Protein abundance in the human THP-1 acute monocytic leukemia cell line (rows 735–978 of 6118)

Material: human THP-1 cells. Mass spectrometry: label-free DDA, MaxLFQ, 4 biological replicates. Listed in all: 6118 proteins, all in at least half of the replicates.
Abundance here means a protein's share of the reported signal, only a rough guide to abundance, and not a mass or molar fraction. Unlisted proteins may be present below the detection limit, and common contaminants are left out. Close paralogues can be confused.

{"rank": 735, "gene": "GOT2", "protein": "Aspartate aminotransferase, mitochondrial", "share (ppm)": 270}
{"rank": 736, "gene": "RCC1", "protein": "Regulator of chromosome condensation", "share (ppm)": 270}
{"rank": 737, "gene": "CALU", "protein": "Calumenin", "share (ppm)": 270}
{"rank": 738, "gene": "MTDH", "protein": "Protein LYRIC", "share (ppm)": 270}
{"rank": 739, "gene": "AKR7A2", "protein": "Aflatoxin B1 aldehyde reductase member 2", "share (ppm)": 270}
{"rank": 740, "gene": "ANP32E", "protein": "Acidic leucine-rich nuclear phosphoprotein 32 family member E", "share (ppm)": 270}
{"rank": 741, "gene": "LAMP2", "protein": "Lysosome-associated membrane glycoprotein 2", "share (ppm)": 270}
{"rank": 742, "gene": "NDUFS3", "protein": "NADH dehydrogenase [ubiquinone] iron-sulfur protein 3, mitochondrial", "share (ppm)": 270}
{"rank": 743, "gene": "SATB1", "protein": "DNA-binding protein SATB1", "share (ppm)": 270}
{"rank": 744, "gene": "CHCHD3", "protein": "MICOS complex subunit MIC19", "share (ppm)": 270}
{"rank": 745, "gene": "XRN2", "protein": "5'-3' exoribonuclease 2", "share (ppm)": 260}
{"rank": 746, "gene": "SNU13", "protein": "NHP2-like protein 1", "share (ppm)": 260}
{"rank": 747, "gene": "PNP", "protein": "Purine nucleoside phosphorylase", "share (ppm)": 260}
{"rank": 748, "gene": "DNAJC8", "protein": "DnaJ homolog subfamily C member 8", "share (ppm)": 260}
{"rank": 749, "gene": "ATXN2L", "protein": "Ataxin-2-like protein", "share (ppm)": 260}
{"rank": 750, "gene": "SON", "protein": "Protein SON", "share (ppm)": 260}
{"rank": 751, "gene": "ZC3HAV1", "protein": "Zinc finger CCCH-type antiviral protein 1", "share (ppm)": 260}
{"rank": 752, "gene": "USO1", "protein": "General vesicular transport factor p115", "share (ppm)": 260}
{"rank": 753, "gene": "UBE2M", "protein": "NEDD8-conjugating enzyme Ubc12", "share (ppm)": 260}
{"rank": 754, "gene": "GATD3", "protein": "Glutamine amidotransferase-like class 1 domain-containing protein 3, mitochondrial", "share (ppm)": 260}
{"rank": 755, "gene": "NUDT21", "protein": "Cleavage and polyadenylation specificity factor subunit 5", "share (ppm)": 260}
{"rank": 756, "gene": "DNAJA2", "protein": "DnaJ homolog subfamily A member 2", "share (ppm)": 260}
{"rank": 757, "gene": "SMARCA4", "protein": "SWI/SNF-related matrix-associated actin-dependent regulator of chromatin subfamily A member 4", "share (ppm)": 260}
{"rank": 758, "gene": "ATXN10", "protein": "Ataxin-10", "share (ppm)": 260}
{"rank": 759, "gene": "BZW2", "protein": "eIF5-mimic protein 1", "share (ppm)": 260}
{"rank": 760, "gene": "CYRIB", "protein": "CYFIP-related Rac1 interactor B", "share (ppm)": 260}
{"rank": 761, "gene": "FANCI", "protein": "Fanconi anemia group I protein", "share (ppm)": 260}
{"rank": 762, "gene": "DBNL", "protein": "Drebrin-like protein", "share (ppm)": 260}
{"rank": 763, "gene": "RPS28", "protein": "Small ribosomal subunit protein eS28", "share (ppm)": 260}
{"rank": 764, "gene": "PDCD11", "protein": "Protein RRP5 homolog", "share (ppm)": 260}
{"rank": 765, "gene": "TSN", "protein": "Translin", "share (ppm)": 260}
{"rank": 766, "gene": "MYO6", "protein": "Unconventional myosin-VI", "share (ppm)": 260}
{"rank": 767, "gene": "UBE2V1", "protein": "Ubiquitin-conjugating enzyme E2 variant 1", "share (ppm)": 260}
{"rank": 768, "gene": "IARS2", "protein": "Isoleucine--tRNA ligase, mitochondrial", "share (ppm)": 260}
{"rank": 769, "gene": "UBA6", "protein": "Ubiquitin-like modifier-activating enzyme 6", "share (ppm)": 260}
{"rank": 770, "gene": "U2SURP", "protein": "U2 snRNP-associated SURP motif-containing protein", "share (ppm)": 260}
{"rank": 771, "gene": "SUPT6H", "protein": "Transcription elongation factor SPT6", "share (ppm)": 260}
{"rank": 772, "gene": "FKBP1A", "protein": "Peptidyl-prolyl cis-trans isomerase FKBP1A", "share (ppm)": 250}
{"rank": 773, "gene": "UBAP2L", "protein": "Ubiquitin-associated protein 2-like", "share (ppm)": 250}
{"rank": 774, "gene": "RB1", "protein": "Retinoblastoma-associated protein", "share (ppm)": 250}
{"rank": 775, "gene": "RAB10", "protein": "Ras-related protein Rab-10", "share (ppm)": 250}
{"rank": 776, "gene": "ANP32B", "protein": "Acidic leucine-rich nuclear phosphoprotein 32 family member B", "share (ppm)": 250}
{"rank": 777, "gene": "UMPS", "protein": "Uridine 5'-monophosphate synthase", "share (ppm)": 250}
{"rank": 778, "gene": "PECAM1", "protein": "Platelet endothelial cell adhesion molecule", "share (ppm)": 250}
{"rank": 779, "gene": "GFM1", "protein": "Elongation factor G, mitochondrial", "share (ppm)": 250}
{"rank": 780, "gene": "ACACA", "protein": "Acetyl-CoA carboxylase 1", "share (ppm)": 250}
{"rank": 781, "gene": "NUP155", "protein": "Nuclear pore complex protein Nup155", "share (ppm)": 250}
{"rank": 782, "gene": "DDX6", "protein": "Probable ATP-dependent RNA helicase DDX6", "share (ppm)": 250}
{"rank": 783, "gene": "PRDX5", "protein": "Peroxiredoxin-5, mitochondrial", "share (ppm)": 250}
{"rank": 784, "gene": "ALDOC", "protein": "Fructose-bisphosphate aldolase C", "share (ppm)": 250}
{"rank": 785, "gene": "CPSF6", "protein": "Cleavage and polyadenylation specificity factor subunit 6", "share (ppm)": 250}
{"rank": 786, "gene": "LARP1", "protein": "La-related protein 1", "share (ppm)": 250}
{"rank": 787, "gene": "ACAT2", "protein": "Acetyl-CoA acetyltransferase, cytosolic", "share (ppm)": 250}
{"rank": 788, "gene": "MACF1", "protein": "Microtubule actin crosslinking factor 1", "share (ppm)": 250}
{"rank": 789, "gene": "GPX1", "protein": "Glutathione peroxidase 1", "share (ppm)": 250}
{"rank": 790, "gene": "HAT1", "protein": "Histone acetyltransferase type B catalytic subunit", "share (ppm)": 240}
{"rank": 791, "gene": "ATP6V1B2", "protein": "V-type proton ATPase subunit B, brain isoform", "share (ppm)": 240}
{"rank": 792, "gene": "POLR2B", "protein": "DNA-directed RNA polymerase II subunit RPB2", "share (ppm)": 240}
{"rank": 793, "gene": "ELANE", "protein": "Neutrophil elastase", "share (ppm)": 240}
{"rank": 794, "gene": "TWF2", "protein": "Twinfilin-2", "share (ppm)": 240}
{"rank": 795, "gene": "PCMT1", "protein": "Protein-L-isoaspartate(D-aspartate) O-methyltransferase", "share (ppm)": 240}
{"rank": 796, "gene": "TRA2B", "protein": "Transformer-2 protein homolog beta", "share (ppm)": 240}
{"rank": 797, "gene": "RPS6KA1", "protein": "Ribosomal protein S6 kinase alpha-1", "share (ppm)": 240}
{"rank": 798, "gene": "SLIRP", "protein": "SRA stem-loop-interacting RNA-binding protein, mitochondrial", "share (ppm)": 240}
{"rank": 799, "gene": "EIF3M", "protein": "Eukaryotic translation initiation factor 3 subunit M", "share (ppm)": 240}
{"rank": 800, "gene": "SRPRA", "protein": "Signal recognition particle receptor subunit alpha", "share (ppm)": 240}
{"rank": 801, "gene": "RBM39", "protein": "RNA-binding protein 39", "share (ppm)": 240}
{"rank": 802, "gene": "SCAF11", "protein": "Protein SCAF11", "share (ppm)": 240}
{"rank": 803, "gene": "FARSA", "protein": "Phenylalanine--tRNA ligase alpha subunit", "share (ppm)": 240}
{"rank": 804, "gene": "SUPT5H", "protein": "Transcription elongation factor SPT5", "share (ppm)": 240}
{"rank": 805, "gene": "GLRX3", "protein": "Glutaredoxin-3", "share (ppm)": 240}
{"rank": 806, "gene": "LIG1", "protein": "DNA ligase 1", "share (ppm)": 240}
{"rank": 807, "gene": "SEC63", "protein": "Translocation protein SEC63 homolog", "share (ppm)": 240}
{"rank": 808, "gene": "DPYSL2", "protein": "Dihydropyrimidinase-related protein 2", "share (ppm)": 240}
{"rank": 809, "gene": "EIF3H", "protein": "Eukaryotic translation initiation factor 3 subunit H", "share (ppm)": 240}
{"rank": 810, "gene": "TPD52L2", "protein": "Tumor protein D54", "share (ppm)": 240}
{"rank": 811, "gene": "PSMA3", "protein": "Proteasome subunit alpha type-3", "share (ppm)": 240}
{"rank": 812, "gene": "ADSS2", "protein": "Adenylosuccinate synthetase isozyme 2", "share (ppm)": 240}
{"rank": 813, "gene": "TCERG1", "protein": "Transcription elongation regulator 1", "share (ppm)": 240}
{"rank": 814, "gene": "ZNF207", "protein": "BUB3-interacting and GLEBS motif-containing protein ZNF207", "share (ppm)": 230}
{"rank": 815, "gene": "SAFB2", "protein": "Scaffold attachment factor B2", "share (ppm)": 230}
{"rank": 816, "gene": "GMFG", "protein": "Glia maturation factor gamma", "share (ppm)": 230}
{"rank": 817, "gene": "PPIE", "protein": "Peptidyl-prolyl cis-trans isomerase E", "share (ppm)": 230}
{"rank": 818, "gene": "LMNB2", "protein": "Lamin-B2", "share (ppm)": 230}
{"rank": 819, "gene": "RBM25", "protein": "RNA-binding protein 25", "share (ppm)": 230}
{"rank": 820, "gene": "PPM1G", "protein": "Protein phosphatase 1G", "share (ppm)": 230}
{"rank": 821, "gene": "ATL3", "protein": "Atlastin-3", "share (ppm)": 230}
{"rank": 822, "gene": "BASP1", "protein": "Brain acid soluble protein 1", "share (ppm)": 230}
{"rank": 823, "gene": "PAFAH1B3", "protein": "Platelet-activating factor acetylhydrolase IB subunit alpha1", "share (ppm)": 230}
{"rank": 824, "gene": "NAPA", "protein": "Alpha-soluble NSF attachment protein", "share (ppm)": 230}
{"rank": 825, "gene": "TMED10", "protein": "Transmembrane emp24 domain-containing protein 10", "share (ppm)": 230}
{"rank": 826, "gene": "ETF1", "protein": "Eukaryotic peptide chain release factor subunit 1", "share (ppm)": 230}
{"rank": 827, "gene": "AKR1A1", "protein": "Aldo-keto reductase family 1 member A1", "share (ppm)": 230}
{"rank": 828, "gene": "RPA1", "protein": "Replication protein A 70 kDa DNA-binding subunit", "share (ppm)": 230}
{"rank": 829, "gene": "APRT", "protein": "Adenine phosphoribosyltransferase", "share (ppm)": 230}
{"rank": 830, "gene": "PSMD12", "protein": "26S proteasome non-ATPase regulatory subunit 12", "share (ppm)": 230}
{"rank": 831, "gene": "NOP2", "protein": "28S rRNA (cytosine(4447)-C(5))-methyltransferase", "share (ppm)": 230}
{"rank": 832, "gene": "RAB5C", "protein": "Ras-related protein Rab-5C", "share (ppm)": 230}
{"rank": 833, "gene": "PDCD4", "protein": "Programmed cell death protein 4", "share (ppm)": 230}
{"rank": 834, "gene": "COLGALT1", "protein": "Procollagen galactosyltransferase 1", "share (ppm)": 230}
{"rank": 835, "gene": "NSUN2", "protein": "RNA cytosine C(5)-methyltransferase NSUN2", "share (ppm)": 230}
{"rank": 836, "gene": "TMX1", "protein": "Thioredoxin-related transmembrane protein 1", "share (ppm)": 230}
{"rank": 837, "gene": "CNN2", "protein": "Calponin-2", "share (ppm)": 230}
{"rank": 838, "gene": "VAT1", "protein": "Synaptic vesicle membrane protein VAT-1 homolog", "share (ppm)": 230}
{"rank": 839, "gene": "OPA1", "protein": "Dynamin-like GTPase OPA1, mitochondrial", "share (ppm)": 230}
{"rank": 840, "gene": "CNDP2", "protein": "Cytosolic non-specific dipeptidase", "share (ppm)": 230}
{"rank": 841, "gene": "AIMP2", "protein": "Aminoacyl tRNA synthase complex-interacting multifunctional protein 2", "share (ppm)": 230}
{"rank": 842, "gene": "HSD17B10", "protein": "3-hydroxyacyl-CoA dehydrogenase type-2", "share (ppm)": 230}
{"rank": 843, "gene": "PTPRC", "protein": "Receptor-type tyrosine-protein phosphatase C", "share (ppm)": 230}
{"rank": 844, "gene": "TOR1AIP1", "protein": "Torsin-1A-interacting protein 1", "share (ppm)": 230}
{"rank": 845, "gene": "MANF", "protein": "Mesencephalic astrocyte-derived neurotrophic factor", "share (ppm)": 230}
{"rank": 846, "gene": "CKAP5", "protein": "Cytoskeleton-associated protein 5", "share (ppm)": 230}
{"rank": 847, "gene": "LBR", "protein": "Delta(14)-sterol reductase LBR", "share (ppm)": 230}
{"rank": 848, "gene": "DEK", "protein": "Protein DEK", "share (ppm)": 220}
{"rank": 849, "gene": "ERAP1", "protein": "Endoplasmic reticulum aminopeptidase 1", "share (ppm)": 220}
{"rank": 850, "gene": "IQGAP2", "protein": "Ras GTPase-activating-like protein IQGAP2", "share (ppm)": 220}
{"rank": 851, "gene": "NPC2", "protein": "NPC intracellular cholesterol transporter 2", "share (ppm)": 220}
{"rank": 852, "gene": "SLC3A2", "protein": "Amino acid transporter heavy chain SLC3A2", "share (ppm)": 220}
{"rank": 853, "gene": "GFPT1", "protein": "Glutamine--fructose-6-phosphate aminotransferase [isomerizing] 1", "share (ppm)": 220}
{"rank": 854, "gene": "PSME3", "protein": "Proteasome activator complex subunit 3", "share (ppm)": 220}
{"rank": 855, "gene": "SNRPA", "protein": "U1 small nuclear ribonucleoprotein A", "share (ppm)": 220}
{"rank": 856, "gene": "USP7", "protein": "Ubiquitin carboxyl-terminal hydrolase 7", "share (ppm)": 220}
{"rank": 857, "gene": "FKBP5", "protein": "Peptidyl-prolyl cis-trans isomerase FKBP5", "share (ppm)": 220}
{"rank": 858, "gene": "CDC5L", "protein": "Cell division cycle 5-like protein", "share (ppm)": 220}
{"rank": 859, "gene": "CAPZA2", "protein": "F-actin-capping protein subunit alpha-2", "share (ppm)": 220}
{"rank": 860, "gene": "SEPTIN7", "protein": "Septin-7", "share (ppm)": 220}
{"rank": 861, "gene": "FXR1", "protein": "RNA-binding protein FXR1", "share (ppm)": 220}
{"rank": 862, "gene": "PUF60", "protein": "Poly(U)-binding-splicing factor PUF60", "share (ppm)": 220}
{"rank": 863, "gene": "STAT3", "protein": "Signal transducer and activator of transcription 3", "share (ppm)": 220}
{"rank": 864, "gene": "TOMM70", "protein": "Mitochondrial import receptor subunit TOM70", "share (ppm)": 220}
{"rank": 865, "gene": "API5", "protein": "Apoptosis inhibitor 5", "share (ppm)": 220}
{"rank": 866, "gene": "H3C1", "protein": "Histone H3.1", "share (ppm)": 220}
{"rank": 867, "gene": "RIF1", "protein": "Telomere-associated protein RIF1", "share (ppm)": 220}
{"rank": 868, "gene": "EIF6", "protein": "Eukaryotic translation initiation factor 6", "share (ppm)": 220}
{"rank": 869, "gene": "POLR2A", "protein": "DNA-directed RNA polymerase II subunit RPB1", "share (ppm)": 220}
{"rank": 870, "gene": "PRPF40A", "protein": "Pre-mRNA-processing factor 40 homolog A", "share (ppm)": 220}
{"rank": 871, "gene": "NAT10", "protein": "RNA cytidine acetyltransferase", "share (ppm)": 220}
{"rank": 872, "gene": "PSMA2", "protein": "Proteasome subunit alpha type-2", "share (ppm)": 220}
{"rank": 873, "gene": "HCFC1", "protein": "Host cell factor 1", "share (ppm)": 220}
{"rank": 874, "gene": "STAT1", "protein": "Signal transducer and activator of transcription 1-alpha/beta", "share (ppm)": 220}
{"rank": 875, "gene": "TUBB4A", "protein": "Tubulin beta-4A chain", "share (ppm)": 220}
{"rank": 876, "gene": "TARDBP", "protein": "TAR DNA-binding protein 43", "share (ppm)": 220}
{"rank": 877, "gene": "ARID2", "protein": "AT-rich interactive domain-containing protein 2", "share (ppm)": 220}
{"rank": 878, "gene": "VPS4B", "protein": "Vacuolar protein sorting-associated protein 4B", "share (ppm)": 220}
{"rank": 879, "gene": "TXNDC12", "protein": "Thioredoxin domain-containing protein 12", "share (ppm)": 220}
{"rank": 880, "gene": "CNP", "protein": "2',3'-cyclic-nucleotide 3'-phosphodiesterase", "share (ppm)": 220}
{"rank": 881, "gene": "HEATR1", "protein": "HEAT repeat-containing protein 1", "share (ppm)": 210}
{"rank": 882, "gene": "MAT2B", "protein": "Methionine adenosyltransferase 2 subunit beta", "share (ppm)": 210}
{"rank": 883, "gene": "DNM1L", "protein": "Dynamin-1-like protein", "share (ppm)": 210}
{"rank": 884, "gene": "SEC61A1", "protein": "Protein transport protein Sec61 subunit alpha isoform 1", "share (ppm)": 210}
{"rank": 885, "gene": "SNX5", "protein": "Sorting nexin-5", "share (ppm)": 210}
{"rank": 886, "gene": "BCAP31", "protein": "B-cell receptor-associated protein 31", "share (ppm)": 210}
{"rank": 887, "gene": "ATP1B3", "protein": "Sodium/potassium-transporting ATPase subunit beta-3", "share (ppm)": 210}
{"rank": 888, "gene": "CLUH", "protein": "Clustered mitochondria protein homolog", "share (ppm)": 210}
{"rank": 889, "gene": "UQCRFS1/UQCRFS1P1", "protein": "Cytochrome b-c1 complex subunit Rieske, mitochondrial", "share (ppm)": 210}
{"rank": 890, "gene": "DDX42", "protein": "ATP-dependent RNA helicase DDX42", "share (ppm)": 210}
{"rank": 891, "gene": "HMGN1", "protein": "Non-histone chromosomal protein HMG-14", "share (ppm)": 210}
{"rank": 892, "gene": "PSMB8", "protein": "Proteasome subunit beta type-8", "share (ppm)": 210}
{"rank": 893, "gene": "GRPEL1", "protein": "GrpE protein homolog 1, mitochondrial", "share (ppm)": 210}
{"rank": 894, "gene": "DDX23", "protein": "Probable ATP-dependent RNA helicase DDX23", "share (ppm)": 210}
{"rank": 895, "gene": "SAP18", "protein": "Histone deacetylase complex subunit SAP18", "share (ppm)": 210}
{"rank": 896, "gene": "SRM", "protein": "Spermidine synthase", "share (ppm)": 210}
{"rank": 897, "gene": "XPNPEP1", "protein": "Xaa-Pro aminopeptidase 1", "share (ppm)": 210}
{"rank": 898, "gene": "DDT/DDTL", "protein": "D-dopachrome decarboxylase", "share (ppm)": 210}
{"rank": 899, "gene": "TBCB", "protein": "Tubulin-folding cofactor B", "share (ppm)": 210}
{"rank": 900, "gene": "DNAJB11", "protein": "DnaJ homolog subfamily B member 11", "share (ppm)": 210}
{"rank": 901, "gene": "STT3B", "protein": "Dolichyl-diphosphooligosaccharide--protein glycosyltransferase subunit STT3B", "share (ppm)": 210}
{"rank": 902, "gene": "EFHD2", "protein": "EF-hand domain-containing protein D2", "share (ppm)": 210}
{"rank": 903, "gene": "ELOC", "protein": "Elongin-C", "share (ppm)": 210}
{"rank": 904, "gene": "SNRNP40", "protein": "U5 small nuclear ribonucleoprotein 40 kDa protein", "share (ppm)": 210}
{"rank": 905, "gene": "NUP98", "protein": "Nuclear pore complex protein Nup98-Nup96", "share (ppm)": 210}
{"rank": 906, "gene": "DLST", "protein": "Dihydrolipoyllysine-residue succinyltransferase component of 2-oxoglutarate dehydrogenase complex, mitochondrial", "share (ppm)": 210}
{"rank": 907, "gene": "RAB14", "protein": "Ras-related protein Rab-14", "share (ppm)": 210}
{"rank": 908, "gene": "CAPN1", "protein": "Calpain-1 catalytic subunit", "share (ppm)": 210}
{"rank": 909, "gene": "RTN4", "protein": "Reticulon-4", "share (ppm)": 210}
{"rank": 910, "gene": "CHI3L1", "protein": "Chitinase-3-like protein 1", "share (ppm)": 210}
{"rank": 911, "gene": "SEC22B", "protein": "Vesicle-trafficking protein SEC22b", "share (ppm)": 210}
{"rank": 912, "gene": "STXBP2", "protein": "Syntaxin-binding protein 2", "share (ppm)": 200}
{"rank": 913, "gene": "EIF4E", "protein": "Eukaryotic translation initiation factor 4E", "share (ppm)": 200}
{"rank": 914, "gene": "NAP1L4", "protein": "Nucleosome assembly protein 1-like 4", "share (ppm)": 200}
{"rank": 915, "gene": "SNX2", "protein": "Sorting nexin-2", "share (ppm)": 200}
{"rank": 916, "gene": "LAP3", "protein": "Cytosol aminopeptidase", "share (ppm)": 200}
{"rank": 917, "gene": "PDLIM1", "protein": "PDZ and LIM domain protein 1", "share (ppm)": 200}
{"rank": 918, "gene": "FAU", "protein": "Ubiquitin-like FUBI-ribosomal protein eS30 fusion protein", "share (ppm)": 200}
{"rank": 919, "gene": "MBNL1", "protein": "Muscleblind-like protein 1", "share (ppm)": 200}
{"rank": 920, "gene": "DARS2", "protein": "Aspartate--tRNA ligase, mitochondrial", "share (ppm)": 200}
{"rank": 921, "gene": "ABCF1", "protein": "ATP-binding cassette sub-family F member 1", "share (ppm)": 200}
{"rank": 922, "gene": "CD63", "protein": "CD63 antigen", "share (ppm)": 200}
{"rank": 923, "gene": "SUGT1", "protein": "Protein SGT1 homolog", "share (ppm)": 200}
{"rank": 924, "gene": "SARS1", "protein": "Serine--tRNA ligase, cytoplasmic", "share (ppm)": 200}
{"rank": 925, "gene": "PMPCA", "protein": "Mitochondrial-processing peptidase subunit alpha", "share (ppm)": 200}
{"rank": 926, "gene": "DIS3", "protein": "Exosome complex exonuclease RRP44", "share (ppm)": 200}
{"rank": 927, "gene": "PDCD5", "protein": "Programmed cell death protein 5", "share (ppm)": 200}
{"rank": 928, "gene": "ABRACL", "protein": "Costars family protein ABRACL", "share (ppm)": 200}
{"rank": 929, "gene": "USP14", "protein": "Ubiquitin carboxyl-terminal hydrolase 14", "share (ppm)": 200}
{"rank": 930, "gene": "CLINT1", "protein": "Clathrin interactor 1", "share (ppm)": 200}
{"rank": 931, "gene": "SEPTIN2", "protein": "Septin-2", "share (ppm)": 200}
{"rank": 932, "gene": "FKBP3", "protein": "Peptidyl-prolyl cis-trans isomerase FKBP3", "share (ppm)": 200}
{"rank": 933, "gene": "BAG6", "protein": "Large proline-rich protein BAG6", "share (ppm)": 200}
{"rank": 934, "gene": "METAP1", "protein": "Methionine aminopeptidase 1", "share (ppm)": 200}
{"rank": 935, "gene": "NSFL1C", "protein": "NSFL1 cofactor p47", "share (ppm)": 200}
{"rank": 936, "gene": "NDUFS1", "protein": "NADH-ubiquinone oxidoreductase 75 kDa subunit, mitochondrial", "share (ppm)": 200}
{"rank": 937, "gene": "ACTL6A", "protein": "Actin-like protein 6A", "share (ppm)": 200}
{"rank": 938, "gene": "LETM1", "protein": "Mitochondrial proton/calcium exchanger protein", "share (ppm)": 200}
{"rank": 939, "gene": "SACM1L", "protein": "Phosphatidylinositol-3-phosphatase SAC1", "share (ppm)": 200}
{"rank": 940, "gene": "NUP50", "protein": "Nuclear pore complex protein Nup50", "share (ppm)": 200}
{"rank": 941, "gene": "CPNE1", "protein": "Copine-1", "share (ppm)": 200}
{"rank": 942, "gene": "KIF11", "protein": "Kinesin-like protein KIF11", "share (ppm)": 200}
{"rank": 943, "gene": "BTF3L4", "protein": "Transcription factor BTF3 homolog 4", "share (ppm)": 200}
{"rank": 944, "gene": "TOMM40", "protein": "Mitochondrial import receptor subunit TOM40 homolog", "share (ppm)": 200}
{"rank": 945, "gene": "KDM1A", "protein": "Lysine-specific histone demethylase 1A", "share (ppm)": 190}
{"rank": 946, "gene": "CELF2", "protein": "CUGBP Elav-like family member 2", "share (ppm)": 190}
{"rank": 947, "gene": "RPL35A", "protein": "Large ribosomal subunit protein eL33", "share (ppm)": 190}
{"rank": 948, "gene": "SNRPA1", "protein": "U2 small nuclear ribonucleoprotein A'", "share (ppm)": 190}
{"rank": 949, "gene": "SQOR", "protein": "Sulfide:quinone oxidoreductase, mitochondrial", "share (ppm)": 190}
{"rank": 950, "gene": "EIF4A2", "protein": "Eukaryotic initiation factor 4A-II", "share (ppm)": 190}
{"rank": 951, "gene": "TMOD3", "protein": "Tropomodulin-3", "share (ppm)": 190}
{"rank": 952, "gene": "TAF15", "protein": "TATA-binding protein-associated factor 2N", "share (ppm)": 190}
{"rank": 953, "gene": "ME2", "protein": "NAD-dependent malic enzyme, mitochondrial", "share (ppm)": 190}
{"rank": 954, "gene": "PPP2CA", "protein": "Serine/threonine-protein phosphatase 2A catalytic subunit alpha isoform", "share (ppm)": 190}
{"rank": 955, "gene": "GTPBP4", "protein": "GTP-binding protein 4", "share (ppm)": 190}
{"rank": 956, "gene": "PSMA4", "protein": "Proteasome subunit alpha type-4", "share (ppm)": 190}
{"rank": 957, "gene": "SEPTIN9", "protein": "Septin-9", "share (ppm)": 190}
{"rank": 958, "gene": "MAPK1", "protein": "Mitogen-activated protein kinase 1", "share (ppm)": 190}
{"rank": 959, "gene": "SH3BGRL", "protein": "Adapter SH3BGRL", "share (ppm)": 190}
{"rank": 960, "gene": "SYMPK", "protein": "Symplekin", "share (ppm)": 190}
{"rank": 961, "gene": "PLEK", "protein": "Pleckstrin", "share (ppm)": 190}
{"rank": 962, "gene": "ADK", "protein": "Adenosine kinase", "share (ppm)": 190}
{"rank": 963, "gene": "BAZ1A", "protein": "Bromodomain adjacent to zinc finger domain protein 1A", "share (ppm)": 190}
{"rank": 964, "gene": "ANXA7", "protein": "Annexin A7", "share (ppm)": 190}
{"rank": 965, "gene": "SLC25A24", "protein": "Mitochondrial adenyl nucleotide antiporter SLC25A24", "share (ppm)": 190}
{"rank": 966, "gene": "NRDC", "protein": "Nardilysin", "share (ppm)": 190}
{"rank": 967, "gene": "SFXN1", "protein": "Sideroflexin-1", "share (ppm)": 190}
{"rank": 968, "gene": "CIP29", "protein": "CIP29 protein", "share (ppm)": 190}
{"rank": 969, "gene": "RRM1", "protein": "Ribonucleoside-diphosphate reductase large subunit", "share (ppm)": 190}
{"rank": 970, "gene": "GRK2", "protein": "Beta-adrenergic receptor kinase 1", "share (ppm)": 190}
{"rank": 971, "gene": "CMPK1", "protein": "UMP-CMP kinase", "share (ppm)": 190}
{"rank": 972, "gene": "KPNA3", "protein": "Importin subunit alpha-4", "share (ppm)": 190}
{"rank": 973, "gene": "PHF5A", "protein": "PHD finger-like domain-containing protein 5A", "share (ppm)": 190}
{"rank": 974, "gene": "M6PR", "protein": "Cation-dependent mannose-6-phosphate receptor", "share (ppm)": 190}
{"rank": 975, "gene": "PSMD4", "protein": "26S proteasome non-ATPase regulatory subunit 4", "share (ppm)": 190}
{"rank": 976, "gene": "GTSF1", "protein": "Gametocyte-specific factor 1", "share (ppm)": 180}
{"rank": 977, "gene": "CCAR1", "protein": "Cell division cycle and apoptosis regulator protein 1", "share (ppm)": 180}
{"rank": 978, "gene": "CYB5B", "protein": "Cytochrome b5 type B", "share (ppm)": 180}